## Trypanosoma cruzi TCDM_06209, Fatty acyl CoA synthetase 2 [V5AX22]

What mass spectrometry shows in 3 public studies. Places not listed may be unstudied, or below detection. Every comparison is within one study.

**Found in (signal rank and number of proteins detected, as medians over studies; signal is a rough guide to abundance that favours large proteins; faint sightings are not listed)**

- cultured cells (Trypanosoma cruzi with Rattus norvegicus) | rank 200 of 3100 (1 study)
- cultured cells | rank 830 of 3200 (3 studies, 630 to 1300)

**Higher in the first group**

- metacyclic trypomastigotes vs epimastigotes [Trypanosoma cruzi Sylvio X10 metacyclic trypomastigotes purified from culture vs Trypanosoma cruzi Sylvio X10 epimastigotes from axenic culture]: 2.2x (n=4)
- amastigotes vs epimastigotes [Trypanosoma cruzi Sylvio X10 amastigotes purified from infected H9-C2 cardiomyocyte cultures vs Trypanosoma cruzi Sylvio X10 epimastigotes from axenic culture]: 2.7x (n=4)
- cell-derived trypomastigotes vs epimastigotes [Trypanosoma cruzi Sylvio X10 cell culture-derived trypomastigotes from infected H9-C2 cardiomyocyte cultures vs Trypanosoma cruzi Sylvio X10 epimastigotes from axenic culture]: 1.4x (n=4)